# Thioredoxin-like protein YLS8 (YLS8), Arabidopsis thaliana

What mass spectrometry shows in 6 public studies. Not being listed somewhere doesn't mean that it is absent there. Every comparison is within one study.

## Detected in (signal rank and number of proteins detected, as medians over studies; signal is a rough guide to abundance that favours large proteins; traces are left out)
  seedling; rank 2400 of 6100 (3 studies, 1400 to 3500)
  seed; rank 3400 of 7800 (1 study)
  whole plant; rank 3900 of 7600 (2 studies, 790 to 7000)

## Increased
  nitrogen starvation vs control with nitrogen, in Arabidopsis thaliana Col-0 plants: 1.6x (n=4)
  nitrogen starvation vs control with nitrogen, in atg5 knockout, in Arabidopsis thaliana plants: 2.2x (n=4)
  nitrogen starvation vs control with nitrogen, in atg7 knockout, in Arabidopsis thaliana plants: 4.5x (n=4)

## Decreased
  lon1-1 mutant vs wild type Col-0, in 8-day-old dark-grown seedlings of Arabidopsis thaliana: 1.6x (n=3)